## CTHT_0072960 (Clathrin heavy chain) in Chaetomium thermophilum

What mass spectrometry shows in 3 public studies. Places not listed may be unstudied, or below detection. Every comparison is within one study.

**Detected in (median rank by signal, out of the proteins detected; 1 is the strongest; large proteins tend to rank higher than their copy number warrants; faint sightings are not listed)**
- mycelium — #32 of 3700 (1 study)
- cultured cells — #210 of 5000 (1 study)

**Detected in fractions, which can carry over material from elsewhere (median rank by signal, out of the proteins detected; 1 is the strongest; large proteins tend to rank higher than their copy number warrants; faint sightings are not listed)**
- cultured cells, high-molecular-weight SEC fractions — #250 of 3000 (1 study)